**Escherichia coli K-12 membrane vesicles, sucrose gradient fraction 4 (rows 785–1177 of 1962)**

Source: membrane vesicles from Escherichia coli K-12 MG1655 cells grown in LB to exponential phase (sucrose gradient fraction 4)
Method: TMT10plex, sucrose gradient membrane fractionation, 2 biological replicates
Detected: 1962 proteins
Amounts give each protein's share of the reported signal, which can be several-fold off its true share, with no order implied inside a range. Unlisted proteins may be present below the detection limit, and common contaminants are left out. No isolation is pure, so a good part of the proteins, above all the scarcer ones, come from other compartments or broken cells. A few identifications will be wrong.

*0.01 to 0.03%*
L-amino acid N-acetyltransferase AaaT (aaaT) [P46854]; Cation/acetate symporter ActP (actP) [P32705]: annotated in: cell inner membrane; Probable acrylyl-CoA reductase AcuI (acuI) [P26646]: annotated in: cytoplasm; Adenosine deaminase (add) [P22333]; Adenine permease AdeP (adeP) [P31466]: annotated in: cell inner membrane; Lactaldehyde dehydrogenase (aldA) [P25553]; Aldehyde dehydrogenase B (aldB) [P37685]; D-allose import ATP-binding protein AlsA (alsA) [P32721]: annotated in: cell inner membrane; Putative membrane-bound redox modulator Alx (alx) [P42601]: annotated in: cell inner membrane; N-acetylmuramoyl-L-alanine amidase AmiD (amiD) [P75820]: annotated in: cell outer membrane; D-alanyl-D-alanine-carboxypeptidase/endopeptidase AmpH (ampH) [P0AD70]: annotated in: cell inner membrane; L-asparaginase 2 (ansB) [P00805]: annotated in: periplasm; Arginine--tRNA ligase (argS) [P11875]: annotated in: cytoplasm; 3-dehydroquinate synthase (aroB) [P07639]: annotated in: cytoplasm; Phospho-2-dehydro-3-deoxyheptonate aldolase, Phe-sensitive (aroG) [P0AB91]; Shikimate kinase 1 (aroK) [P0A6D7]: annotated in: cytoplasm; Arginine ABC transporter permease protein ArtM (artM) [P0AE30]: annotated in: cell inner membrane; Arginine ABC transporter permease protein ArtQ (artQ) [P0AE34]: annotated in: cell inner membrane.
Aspartate aminotransferase (aspC) [P00509]: annotated in: cytoplasm; Signal transduction histidine-protein kinase AtoS (atoS) [Q06067]: annotated in: cell inner membrane; ATP synthase protein I (atpI) [P0ABC0]: annotated in: cell inner membrane; Valine--pyruvate aminotransferase (avtA) [P09053]: annotated in: cytoplasm; Cellulose synthase operon protein C (bcsC) [P37650]; Beta-barrel assembly-enhancing protease (bepA) [P66948]: annotated in: periplasm; Oxygen-dependent choline dehydrogenase (betA) [P17444]: annotated in: cell membrane; High-affinity choline transport protein (betT) [P0ABC9]: annotated in: cell inner membrane; Periplasmic beta-glucosidase (bglX) [P33363]: annotated in: periplasm; Bifunctional ligase/repressor BirA (birA) [P06709]; Transcriptional regulatory protein BtsR (btsR) [P0AFT5]; Vitamin B12 import ATP-binding protein BtuD (btuD) [P06611]: annotated in: cell inner membrane; Curved DNA-binding protein (cbpA) [P36659]: annotated in: cytoplasm and nucleoid; Heme exporter protein C (ccmC) [P0ABM1]: annotated in: cell inner membrane; Cyclopropane-fatty-acyl-phospholipid synthase (cfa) [P0A9H7]: annotated in: cytoplasm; PTS system N,N'-diacetylchitobiose-specific EIIC component (chbC) [P17334]: annotated in: cell inner membrane; H(+)/Cl(-) exchange transporter ClcA (clcA) [P37019]: annotated in: cell inner membrane; Cardiolipin synthase B (clsB) [P0AA84]: annotated in: cell membrane.
Cardiolipin synthase C (clsC) [P75919]; Carboxy-S-adenosyl-L-methionine synthase (cmoA) [P76290]; Pantothenate kinase (coaA) [P0A6I3]: annotated in: cytoplasm; Coenzyme A biosynthesis bifunctional protein CoaBC (coaBC) [P0ABQ0]; Cell division coordinator CpoB (cpoB) [P45955]: annotated in: periplasm; Transcriptional regulatory protein CpxR (cpxR) [P0AE88]: annotated in: cytoplasm; Catabolite repressor/activator (cra) [P0ACP1]; Stationary phase-inducible protein CsiE (csiE) [P54901]; HTH-type transcriptional repressor CsqR (csqR) [P32144]; K(+)/H(+) antiporter NhaP2 (cvrA) [P76007]: annotated in: cell inner membrane; D-serine/D-alanine/glycine transporter (cycA) [P0AAE0]: annotated in: cell inner membrane; Protoheme IX farnesyltransferase (cyoE) [P0AEA5]: annotated in: cell inner membrane; Sulfate/thiosulfate import ATP-binding protein CysA (cysA) [P16676]: annotated in: cell inner membrane; HTH-type transcriptional regulator CysB (cysB) [P0A9F3]: annotated in: cytoplasm; Siroheme synthase (cysG) [P0AEA8]; Cysteine--tRNA ligase (cysS) [P21888]: annotated in: cytoplasm; Sulfate transporter CysZ (cysZ) [P0A6J3]: annotated in: cell inner membrane; 2,3,4,5-tetrahydropyridine-2,6-dicarboxylate N-succinyltransferase (dapD) [P0A9D8]: annotated in: cytoplasm.
Phosphopentomutase (deoB) [P0A6K6]: annotated in: cytoplasm; Purine nucleoside phosphorylase DeoD-type (deoD) [P0ABP8]; Probable diguanylate cyclase DgcE (dgcE) [P38097]: annotated in: cell inner membrane; PEP-dependent dihydroxyacetone kinase, ADP-binding subunit DhaL (dhaL) [P76014]: annotated in: cytoplasm; PEP-dependent dihydroxyacetone kinase, phosphoryl donor subunit DhaM (dhaM) [P37349]; Glycosyl hydrolase DigH (digH) [P64426]: annotated in: cell outer membrane; DNA damage-inducible protein F (dinF) [P28303]: annotated in: cell inner membrane; ATP-dependent DNA helicase DinG (dinG) [P27296]; Probable serine transporter (dlsT) [P42628]: annotated in: cell inner membrane; DNA primase (dnaG) [P0ABS5]; Dipeptide-binding protein (dppA) [P23847]: annotated in: periplasm; Thiol:disulfide interchange protein DsbA (dsbA) [P0AEG4]: annotated in: periplasm; Dipeptide and tripeptide permease B (dtpB) [P36837]: annotated in: cell inner membrane; Elongation factor P (efp) [P0A6N4]: annotated in: cytoplasm; Envelope biogenesis factor ElyC (elyC) [P0AB01]: annotated in: cell inner membrane; Multidrug resistance protein D (emrD) [P31442]: annotated in: cell inner membrane; Endo-type membrane-bound lytic murein transglycosylase A (emtA) [P0C960]: annotated in: cell outer membrane; D-erythrose-4-phosphate dehydrogenase (epd) [P0A9B6]: annotated in: cytoplasm.
Biopolymer transport protein ExbD (exbD) [P0ABV2]: annotated in: cell inner membrane; Exu regulon transcriptional regulator (exuR) [P0ACL2]; Hexuronate transporter (exuT) [P0AA78]: annotated in: cell inner membrane; 3-hydroxydecanoyl-[acyl-carrier-protein] dehydratase (fabA) [P0A6Q3]: annotated in: cytoplasm; 3-oxoacyl-[acyl-carrier-protein] synthase 1 (fabB) [P0A953]: annotated in: cytoplasm; 3-oxoacyl-[acyl-carrier-protein] synthase 2 (fabF) [P0AAI5]; Beta-ketoacyl-[acyl-carrier-protein] synthase III (fabH) [P0A6R0]: annotated in: cytoplasm; Fatty acid oxidation complex subunit alpha (fadB) [P21177]; Fatty acid metabolism regulator protein (fadR) [P0A8V6]: annotated in: cytoplasm; Fructose-bisphosphate aldolase class 2 (fbaA) [P0AB71]; Fe(3+) dicitrate-binding periplasmic protein FecB (fecB) [P15028]: annotated in: periplasm; Fe(3+) dicitrate transport system permease protein FecD (fecD) [P15029]: annotated in: cell inner membrane; Ferric enterobactin transport ATP-binding protein FepC (fepC) [P23878]: annotated in: cell inner membrane; Probable iron export ATP-binding protein FetA (fetA) [P77279]: annotated in: cell inner membrane; Iron(3+)-hydroxamate-binding protein FhuD (fhuD) [P07822]: annotated in: periplasm; FKBP-type peptidyl-prolyl cis-trans isomerase FkpA (fkpA) [P45523]: annotated in: periplasm; Flagellar motor switch protein FliM (fliM) [P06974]: annotated in: cell inner membrane and bacterial flagellum basal body; Flagellar biosynthetic protein FliP (fliP) [P0AC05]: annotated in: cell inner membrane and bacterial flagellum basal body.
Flagellar regulator flk (flk) [P15286]: annotated in: cell inner membrane; Antigen 43 (flu) [P39180]: annotated in: periplasm and secreted; Dihydrofolate synthase/folylpolyglutamate synthase (folC) [P08192]; Fosmidomycin resistance protein (fsr) [P52067]: annotated in: cell inner membrane; Fumarate hydratase class II (fumC) [P05042]: annotated in: cytoplasm; Probable galactarate/D-glucarate transporter GarP (garP) [P0AA80]: annotated in: cell inner membrane; PTS system galactitol-specific EIIA component (gatA) [P69828]: annotated in: cytoplasm; Glycine dehydrogenase (decarboxylating) (gcvP) [P33195]; UDP-galactopyranose mutase (glf) [P37747]; Glycogen synthase (glgA) [P0A6U8]; 1,4-alpha-glucan branching enzyme GlgB (glgB) [P07762]; Glycogen phosphorylase (glgP) [P0AC86]; Bifunctional protein GlmU (glmU) [P0ACC7]: annotated in: cytoplasm; Glutamine synthetase (glnA) [P0A9C5]: annotated in: cytoplasm; DNA-binding transcriptional regulator NtrC (glnG) [P0AFB8]: annotated in: cytoplasm; Sensory histidine kinase/phosphatase NtrB (glnL) [P0AFB5]: annotated in: cytoplasm; Glutamine--tRNA ligase (glnS) [P00962]: annotated in: cytoplasm; Anaerobic glycerol-3-phosphate dehydrogenase subunit B (glpB) [P13033]: annotated in: cell inner membrane.
Rhomboid protease GlpG (glpG) [P09391]: annotated in: cell inner membrane; Glycerophosphodiester phosphodiesterase, periplasmic (glpQ) [P09394]: annotated in: periplasm; Transcriptional regulatory protein GlrR (glrR) [P0AFU4]: annotated in: cytoplasm; Glutamate/aspartate import permease protein GltJ (gltJ) [P0AER3]: annotated in: cell inner membrane; Serine hydroxymethyltransferase (glyA) [P0A825]: annotated in: cytoplasm; Low-affinity gluconate transporter (gntU) [P0AC96]: annotated in: cell inner membrane; Probable phosphoglycerate mutase GpmB (gpmB) [P0A7A2]; Glutathione transport system permease protein GsiC (gsiC) [P75798]: annotated in: cell inner membrane; Glutathione transport system permease protein GsiD (gsiD) [P75799]: annotated in: cell inner membrane; Inosine-5'-monophosphate dehydrogenase (guaB) [P0ADG7]; GMP reductase (guaC) [P60560]; DnaA regulatory inactivator Hda (hda) [P69931]: annotated in: cell inner membrane; Oxygen-independent coproporphyrinogen III oxidase (hemN) [P32131]: annotated in: cytoplasm; Heme chaperone HemW (hemW) [P52062]: annotated in: cytoplasm; HTH-type transcriptional regulator HexR (hexR) [P46118]; Histidine biosynthesis bifunctional protein HisB (hisB) [P06987]: annotated in: cytoplasm; ATP phosphoribosyltransferase (hisG) [P60757]: annotated in: cytoplasm; ADP-L-glycero-D-manno-heptose-6-epimerase (hldD) [P67910].
DNA-binding protein H-NS (hns) [P0ACF8]: annotated in: cytoplasm and nucleoid; Type I restriction enzyme EcoKI specificity subunit (hsdS) [P05719]; Heat shock protein HslJ (hslJ) [P52644]; Hydrogenase-1 large chain (hyaB) [P0ACD8]: annotated in: cell membrane; Small heat shock protein IbpA (ibpA) [P0C054]: annotated in: cytoplasm; L-threonine dehydratase biosynthetic IlvA (ilvA) [P04968]; Transposase InsH for insertion sequence element IS5A (insH1) [P0CE49]; Iron-sulfur cluster assembly scaffold protein IscU (iscU) [P0ACD4]; Farnesyl diphosphate synthase (ispA) [P22939]: annotated in: cytoplasm; Voltage-gated potassium channel Kch (kch) [P31069]: annotated in: cell inner membrane; 2-dehydro-3-deoxygluconokinase (kdgK) [P37647]; Potassium-transporting ATPase ATP-binding subunit (kdpB) [P03960]: annotated in: cell inner membrane; Phosphatidylglycerol--prolipoprotein diacylglyceryl transferase (lgt) [P60955]: annotated in: cell inner membrane; High-affinity branched-chain amino acid transport ATP-binding protein LivF (livF) [P22731]; High-affinity branched-chain amino acid transport ATP-binding protein LivG (livG) [P0A9S7]; L-lactate permease (lldP) [P33231]: annotated in: cell inner membrane; Lysophospholipid transporter LplT (lplT) [P39196]: annotated in: cell inner membrane; Lipopolysaccharide export system protein LptA (lptA) [P0ADV1]: annotated in: periplasm.
Lipid-A-disaccharide synthase (lpxB) [P10441]; UDP-3-O-acyl-N-acetylglucosamine deacetylase (lpxC) [P0A725]; Leucine-responsive regulatory protein (lrp) [P0ACJ0]; NAD-dependent malic enzyme (maeA) [P26616]; NADP-dependent malic enzyme (maeB) [P76558]; Maltose/maltodextrin transport system permease protein MalG (malG) [P68183]: annotated in: cell inner membrane; 4-alpha-glucanotransferase (malQ) [P15977]: annotated in: cytoplasm; PTS system mannose-specific EIIC component (manY) [P69801]: annotated in: cell inner membrane; Methionine aminopeptidase (map) [P0AE18]; Type IV methyl-directed restriction enzyme EcoKMcrB subunit (mcrB) [P15005]; Glucans biosynthesis protein C (mdoC) [P75920]: annotated in: cell membrane; Multidrug resistance protein MdtC (mdtC) [P76399]: annotated in: cell inner membrane; Methionine synthase (metH) [P13009]; D-methionine transport system permease protein MetI (metI) [P31547]: annotated in: cell inner membrane; Intermembrane phospholipid transport system binding protein MlaC (mlaC) [P0ADV7]: annotated in: periplasm; Membrane-bound lytic murein transglycosylase B (mltB) [P41052]: annotated in: cell outer membrane; tRNA modification GTPase MnmE (mnmE) [P25522]: annotated in: cytoplasm; Divalent metal cation transporter MntH (mntH) [P0A769]: annotated in: cell inner membrane.
Probable manganese efflux pump MntP (mntP) [P76264]: annotated in: cell inner membrane; GTP 3',8-cyclase (moaA) [P30745]; Molybdenum cofactor biosynthesis protein B (moaB) [P0AEZ9]; ABC transporter ATP-binding protein ModF (modF) [P31060]: annotated in: cell inner membrane; Periplasmic murein peptide-binding protein MppA (mppA) [P77348]: annotated in: periplasm; Biosynthetic peptidoglycan transglycosylase (mtgA) [P46022]: annotated in: cell inner membrane; UDP-N-acetylmuramoyl-L-alanyl-D-glutamate--2,6-diaminopimelate ligase (murE) [P22188]: annotated in: cytoplasm; UDP-N-acetylmuramoyl-tripeptide--D-alanyl-D-alanine ligase (murF) [P11880]: annotated in: cytoplasm; Glutamate racemase (murI) [P22634]; DNA mismatch repair protein MutL (mutL) [P23367]; Nicotinate-nucleotide pyrophosphorylase [carboxylating] (nadC) [P30011]; Trifunctional NAD biosynthesis/regulator protein NadR (nadR) [P27278]: annotated in: cell membrane and cytoplasm; Glucosamine-6-phosphate deaminase (nagB) [P0A759]; Ribonucleotide monophosphatase NagD (nagD) [P0AF24]; Sialic acid transporter NanX (nanX) [P39352]: annotated in: cell inner membrane; Cytochrome c-type protein NapC (napC) [P0ABL5]: annotated in: cell inner membrane; Ferredoxin-type protein NapH (napH) [P33934]: annotated in: cell inner membrane; Respiratory nitrate reductase 1 gamma chain (narI) [P11350]: annotated in: cell inner membrane.
Nitrate/nitrite sensor protein NarQ (narQ) [P27896]: annotated in: cell inner membrane; Respiratory nitrate reductase 2 beta chain (narY) [P19318]: annotated in: cell membrane; Bacteriophage adsorption protein B (nfrB) [P0AFA5]: annotated in: cell inner membrane; Nickel transport system permease protein NikB (nikB) [P33591]: annotated in: cell inner membrane; Nickel transport system permease protein NikC (nikC) [P0AFA9]: annotated in: cell inner membrane; Lipoprotein NlpI (nlpI) [P0AFB1]: annotated in: cell membrane; Anaerobic ribonucleoside-triphosphate reductase (nrdD) [P28903]; Cytochrome c-552 (nrfA) [P0ABK9]: annotated in: periplasm; NADH-quinone oxidoreductase subunit E (nuoE) [P0AFD1]; NADH-quinone oxidoreductase subunit K (nuoK) [P0AFE4]: annotated in: cell inner membrane; Nucleoside permease NupG (nupG) [P0AFF4]: annotated in: cell inner membrane; Transcription termination/antitermination protein NusA (nusA) [P0AFF6]: annotated in: cytoplasm; Outer membrane protein W (ompW) [P0A915]: annotated in: cell outer membrane; Trehalose-6-phosphate synthase (otsA) [P31677]; Pantothenate synthetase (panC) [P31663]: annotated in: cytoplasm; Penicillin-binding protein 1C (pbpC) [P76577]: annotated in: cell inner membrane; D-alanyl-D-alanine endopeptidase (pbpG) [P0AFI5]: annotated in: periplasm; Pyridoxine/pyridoxamine 5'-phosphate oxidase (pdxH) [P0AFI7].
Peptidase B (pepB) [P37095]: annotated in: cytoplasm; ATP-dependent 6-phosphofructokinase isozyme 1 (pfkA) [P0A796]: annotated in: cytoplasm; Pyruvate formate-lyase 1-activating enzyme (pflA) [P0A9N4]: annotated in: cytoplasm; Glucose-6-phosphate isomerase (pgi) [P0A6T1]: annotated in: cytoplasm; Phosphoglycerate kinase (pgk) [P0A799]: annotated in: cytoplasm; Bifunctional chorismate mutase/prephenate dehydratase (pheA) [P0A9J8]: annotated in: cytoplasm; Phenylalanine-specific permease (pheP) [P24207]: annotated in: cell inner membrane; Phenylalanine--tRNA ligase alpha subunit (pheS) [P08312]: annotated in: cytoplasm; Outer membrane porin PhoE (phoE) [P02932]: annotated in: cell outer membrane; Phospholipase A1 (pldA) [P0A921]: annotated in: cell outer membrane; Nicotinate phosphoribosyltransferase (pncB) [P18133]; Pyruvate dehydrogenase [ubiquinone] (poxB) [P07003]: annotated in: cell inner membrane; Peptidyl-prolyl cis-trans isomerase B (ppiB) [P23869]: annotated in: cytoplasm; Polyphosphate kinase (ppk) [P0A7B1]: annotated in: cell membrane; Intermembrane transport protein PqiA (pqiA) [P0AFL9]: annotated in: cell inner membrane; Intermembrane transport lipoprotein PqiC (pqiC) [P0AB10]: annotated in: cell outer membrane; NAD-dependent dihydropyrimidine dehydrogenase subunit PreA (preA) [P25889]; NAD-dependent dihydropyrimidine dehydrogenase subunit PreT (preT) [P76440].
Peptide chain release factor RF2 (prfB) [P07012]: annotated in: cytoplasm; RNA chaperone ProQ (proQ) [P45577]: annotated in: cytoplasm; Ribose-phosphate pyrophosphokinase (prs) [P0A717]: annotated in: cytoplasm; Phage shock protein C (pspC) [P0AFN2]: annotated in: cell inner membrane; Peptidyl-tRNA hydrolase (pth) [P0A7D1]: annotated in: cytoplasm; Protease 3 (ptrA) [P05458]: annotated in: periplasm; Pyruvate kinase II (pykA) [P21599]; Pyruvate kinase I (pykF) [P0AD61]; Orotidine 5'-phosphate decarboxylase (pyrF) [P08244]; DNA repair protein RadA (radA) [P24554]; RNase adapter protein RapZ (rapZ) [P0A894]; Replication-associated recombination protein A (rarA) [P0AAZ4]; UPF0125 protein RatB (ratB) [P52119]; DNA replication and repair protein RecF (recF) [P0A7H0]: annotated in: cytoplasm; Single-stranded-DNA-specific exonuclease RecJ (recJ) [P21893]; ATP-dependent DNA helicase Rep (rep) [P09980]; dTDP-glucose 4,6-dehydratase 1 (rfbB) [P37759]; dTDP-4-dehydrorhamnose reductase (rfbD) [P37760].
L-rhamnonate dehydratase (rhmD) [P77215]; [Ribosomal protein uS5]-alanine N-acetyltransferase (rimJ) [P0A948]: annotated in: cytoplasm; 23S rRNA 5-hydroxycytidine C2501 synthase (rlhA) [P76104]; Ribosomal RNA large subunit methyltransferase E (rlmE) [P0C0R7]: annotated in: cytoplasm; Ribosomal RNA large subunit methyltransferase G (rlmG) [P42596]: annotated in: cytoplasm; Ribosomal large subunit pseudouridine synthase B (rluB) [P37765]; Ribosomal large subunit pseudouridine synthase C (rluC) [P0AA39]; Exoribonuclease 2 (rnb) [P30850]: annotated in: cytoplasm; Ribonuclease 3 (rnc) [P0A7Y0]: annotated in: cytoplasm; mRNA endoribonuclease toxin LS (rnlA) [P52129]: annotated in: cytoplasm; Right origin-binding protein (rob) [P0ACI0]; Large ribosomal subunit protein bL32 (rpmF) [P0A7N4]; Large ribosomal subunit protein bL33 (rpmG) [P0A7N9]; RNA polymerase sigma-54 factor (rpoN) [P24255]; Small ribosomal subunit protein bS16 (rpsP) [P0A7T3]; Small ribosomal subunit protein uS19 (rpsS) [P0A7U3]; Ribosomal RNA small subunit methyltransferase G (rsmG) [P0A6U5]: annotated in: cytoplasm; Ribosomal RNA small subunit methyltransferase H (rsmH) [P60390]: annotated in: cytoplasm.
Transcriptional regulatory protein RstA (rstA) [P52108]: annotated in: cytoplasm; Ion-translocating oxidoreductase complex subunit B (rsxB) [P77223]: annotated in: cell inner membrane; Holliday junction branch migration complex subunit RuvB (ruvB) [P0A812]: annotated in: cytoplasm; Putrescine export system permease protein SapC (sapC) [P0AGH5]: annotated in: cell inner membrane; Nuclease SbcCD subunit C (sbcC) [P13458]; Selenocysteine-specific elongation factor (selB) [P14081]: annotated in: cytoplasm; Selenide, water dikinase (selD) [P16456]; Phosphoserine phosphatase (serB) [P0AGB0]; Shikimate transporter (shiA) [P76350]: annotated in: cell inner membrane; Outer membrane protein Slp (slp) [P37194]: annotated in: cell outer membrane; Soluble lytic murein transglycosylase (slt) [P0AGC3]: annotated in: periplasm; SsrA-binding protein (smpB) [P0A832]: annotated in: cytoplasm; Bifunctional (p)ppGpp synthase/hydrolase SpoT (spoT) [P0AG24]: annotated in: cytoplasm; Sorbitol-6-phosphate 2-dehydrogenase (srlD) [P05707]; Serine/threonine transporter SstT (sstT) [P0AGE4]: annotated in: cell inner membrane; Succinate--CoA ligase [ADP-forming] subunit beta (sucC) [P0A836]; Succinate--CoA ligase [ADP-forming] subunit alpha (sucD) [P0AGE9]; Probable ATP-dependent transporter SufC (sufC) [P77499]: annotated in: cytoplasm.
Chaperone SurA (surA) [P0ABZ6]: annotated in: periplasm; Transaldolase B (talB) [P0A870]: annotated in: cytoplasm; Methyl-accepting chemotaxis protein II (tar) [P07017]: annotated in: cell inner membrane; Sec-independent protein translocase protein TatE (tatE) [P0A843]: annotated in: cell inner membrane; tRNA threonylcarbamoyladenosine dehydratase (tcdA) [Q46927]: annotated in: membrane; L-cystine transport system permease protein TcyL (tcyL) [P0AFT2]: annotated in: cell inner membrane; HTH-type transcriptional regulator TdcA (tdcA) [P0ACQ7]; Propionate kinase (tdcD) [P11868]; L-serine dehydratase TdcG (tdcG) [P42630]; Tellurite methyltransferase (tehB) [P25397]: annotated in: cytoplasm; Thymidylate synthase (thyA) [P0A884]: annotated in: cytoplasm; Thymidylate kinase (tmk) [P0A720]; Trehalose-6-phosphate hydrolase (treC) [P28904]: annotated in: cytoplasm; tRNA uridine(34) hydroxylase (trhO) [P24188]; Tryptophan synthase beta chain (trpB) [P0A879]; Tryptophan--tRNA ligase (trpS) [P00954]: annotated in: cytoplasm; Protein TsgA (tsgA) [P60778]: annotated in: cell inner membrane; T-protein (tyrA) [P07023]: annotated in: cytoplasm.
Tyrosine-specific transport system (tyrP) [P0AAD4]: annotated in: cell inner membrane; Tyrosine--tRNA ligase (tyrS) [P0AGJ9]: annotated in: cytoplasm; Uridine kinase (udk) [P0A8F4]: annotated in: cytoplasm; Universal stress protein F (uspF) [P37903]; Universal stress protein UP12 (uspG) [P39177]; UvrABC system protein A (uvrA) [P0A698]: annotated in: cytoplasm; DNA helicase II (uvrD) [P03018]; Response regulator UvrY (uvrY) [P0AED5]: annotated in: cytoplasm; Regulatory protein ViaA (viaA) [P0ADN0]: annotated in: cytoplasm and cell inner membrane; Putative O-antigen polymerase (wbbH) [P37748]: annotated in: cell inner membrane; NAD(P)H dehydrogenase (quinone) (wrbA) [P0A8G6]; Exodeoxyribonuclease 7 large subunit (xseA) [P04994]: annotated in: cytoplasm; UPF0126 inner membrane protein YadS (yadS) [P0AFP0]: annotated in: cell inner membrane; Uncharacterized lipoprotein YafT (yafT) [P77339]: annotated in: cell membrane; Inner membrane protein YagU (yagU) [P0AAA1]: annotated in: cell inner membrane; Uncharacterized lipoprotein YajI (yajI) [P46122]: annotated in: cell membrane; 1-deoxyxylulose-5-phosphate synthase YajO (yajO) [P77735]; Cys-tRNA(Pro)/Cys-tRNA(Cys) deacylase YbaK (ybaK) [P0AAR3]: annotated in: cytoplasm.
Inner membrane transport protein YbaT (ybaT) [P77400]: annotated in: cell inner membrane; Uncharacterized lipoprotein YbaY (ybaY) [P77717]: annotated in: cell membrane; Inner membrane protein YbbJ (ybbJ) [P0AAS3]: annotated in: cell inner membrane; PhoH-like protein (ybeZ) [P0A9K3]: annotated in: cytoplasm; Putative gluconeogenesis factor (ybhK) [P75767]: annotated in: cytoplasm; Probable multidrug ABC transporter permease YbhR (ybhR) [P0AFP9]: annotated in: cell inner membrane; Probable multidrug ABC transporter permease YbhS (ybhS) [P0AFQ2]: annotated in: cell inner membrane; Probable L,D-transpeptidase YbiS (ybiS) [P0AAX8]: annotated in: periplasm; Inner membrane protein YbjJ (ybjJ) [P75810]: annotated in: cell inner membrane; Uncharacterized lipoprotein YbjP (ybjP) [P75818]: annotated in: cell membrane; UPF0145 protein YbjQ (ybjQ) [P0A8C1]; Ribosomal protein S12 methylthiotransferase accessory factor YcaO (ycaO) [P75838]; Inner membrane protein YccF (yccF) [P0AB12]: annotated in: cell inner membrane; Uncharacterized lipoprotein YceB (yceB) [P0AB26]: annotated in: cell membrane; UPF0227 protein YcfP (ycfP) [P0A8E1]; Ribosome-binding ATPase YchF (ychF) [P0ABU2]; Acyl-CoA thioester hydrolase YciA (yciA) [P0A8Z0]; Inner membrane-spanning protein YciB (yciB) [P0A710]: annotated in: cell inner membrane.
Uncharacterized oxidoreductase YciK (yciK) [P31808]; Ras-like GTPase YcjX (ycjX) [P76046]; Uncharacterized ABC transporter ATP-binding protein YdcT (ydcT) [P77795]; Uncharacterized protein YddB (yddB) [P31827]: annotated in: cell outer membrane; Uncharacterized sulfatase YdeN (ydeN) [P77318]; NADP-dependent 3-hydroxy acid dehydrogenase YdfG (ydfG) [P39831]; Uncharacterized transporter YdhK (ydhK) [P76186]: annotated in: cell membrane; Uncharacterized protein YdiY (ydiY) [P76206]; Uncharacterized lipoprotein YeaY (yeaY) [P0AA91]: annotated in: cell membrane; Inner membrane protein YebE (yebE) [P33218]: annotated in: cell inner membrane; Uncharacterized protein YebO (yebO) [P64499]: annotated in: cell membrane; Probable transporter YedE (yedE) [P31064]: annotated in: cell inner membrane; Putative outer membrane protein YedS (yedS) [P76335]: annotated in: cell outer membrane; Protein YeeZ (yeeZ) [P0AD12]; Putative nucleoside transporter YegT (yegT) [P76417]: annotated in: cell inner membrane; Uncharacterized lipoprotein YehR (yehR) [P33354]: annotated in: cell membrane; Uncharacterized protein YeiB (yeiB) [P25747]: annotated in: cell membrane; UPF0324 inner membrane protein YeiH (yeiH) [P62723]: annotated in: cell inner membrane.
Zinc chaperone YeiR (yeiR) [P33030]; Uncharacterized protein YeiS (yeiS) [P64536]: annotated in: membrane; Inner membrane ABC transporter permease protein YejE (yejE) [P33915]: annotated in: cell inner membrane; Nucleoid-associated protein YejK (yejK) [P33920]: annotated in: cytoplasm and nucleoid; NMN amidohydrolase-like protein YfaY (yfaY) [P77808]; Outer membrane protein YfaZ (yfaZ) [P76471]: annotated in: cell outer membrane; Uncharacterized transporter YfbS (yfbS) [P0AFU2]: annotated in: cell inner membrane; UPF0208 membrane protein YfbV (yfbV) [P0A8D9]: annotated in: cell inner membrane; Probable membrane transporter protein YfcA (yfcA) [P0AD30]: annotated in: cell inner membrane; Putative basic amino acid antiporter YfcC (yfcC) [P39263]: annotated in: cell inner membrane; Uncharacterized MFS-type transporter YfcJ (yfcJ) [P77549]: annotated in: cell inner membrane; Inner membrane protein YfdC (yfdC) [P37327]: annotated in: cell inner membrane; Putative symporter YfeH (yfeH) [P39836]; Dye-decolorizing peroxidase YfeX (yfeX) [P76536]: annotated in: cytoplasm; Uncharacterized protein YfeY (yfeY) [P76537]; Uncharacterized protein YffR (yffR) [P76549]; UPF0053 inner membrane protein YgdQ (ygdQ) [P67127]: annotated in: cell inner membrane; Inner membrane protein YgfX (ygfX) [Q46824]: annotated in: cell inner membrane.
Inorganic triphosphatase (ygiF) [P30871]; Uncharacterized oxidoreductase YgjR (ygjR) [P42599]; Inner membrane protein YhaH (yhaH) [P64590]: annotated in: cell inner membrane; Uncharacterized protein YheO (yheO) [P64624]; Putative esterase YheT (yheT) [P45524]; Inner membrane protein YhiM (yhiM) [P37630]: annotated in: cell inner membrane; Inner membrane protein YhjD (yhjD) [P37642]: annotated in: cell inner membrane; Protein YhjJ (yhjJ) [P37648]: annotated in: periplasm; Inner membrane transport protein YhjV (yhjV) [P37660]: annotated in: cell inner membrane; Uncharacterized MFS-type transporter YhjX (yhjX) [P37662]: annotated in: cell inner membrane; Probable lipoprotein YiaD (yiaD) [P37665]: annotated in: cell inner membrane and cell outer membrane; Inner membrane protein YibH (yibH) [P0AFV0]: annotated in: cell inner membrane; Uncharacterized protein YicN (yicN) [P0ADL3]; Uncharacterized protein YigA (yigA) [P23305]; Inner membrane protein YjcH (yjcH) [P0AF54]: annotated in: cell inner membrane; Inner membrane transporter YjeM (yjeM) [P39282]: annotated in: cell inner membrane; Uncharacterized electron transport protein YkgF (ykgF) [P77536]; Uncharacterized protein YkgG (ykgG) [P77433].
Uncharacterized protein YmfE (ymfE) [P75968]: annotated in: cell membrane; Uncharacterized protein YnbB (ynbB) [P76091]: annotated in: cell membrane; Outer membrane lipoprotein YnbE (ynbE) [P64448]: annotated in: cell outer membrane; UPF0482 protein YnfB (ynfB) [P76170]; Probable dimethyl sulfoxide reductase chain YnfF (ynfF) [P77783]: annotated in: cell membrane; Probable L,D-transpeptidase YnhG (ynhG) [P76193]: annotated in: periplasm; UPF0053 inner membrane protein YoaE (yoaE) [P0AEC0]: annotated in: cell inner membrane; UPF0266 membrane protein YobD (yobD) [P67601]: annotated in: cell inner membrane; Uncharacterized protein YqjK (yqjK) [Q47710]; UPF0718 protein YraQ (yraQ) [P45468]: annotated in: cell membrane; Putative NAD(P)-binding protein YraR (yraR) [P45469]; Cell division protein ZapD (zapD) [P36680]: annotated in: cytoplasm; Cell division protein ZapE (zapE) [P64612]: annotated in: cytoplasm; Sensor histidine kinase ZraS (zraS) [P14377]: annotated in: cell inner membrane; Zinc transporter ZupT (zupT) [P0A8H3]: annotated in: cell inner membrane.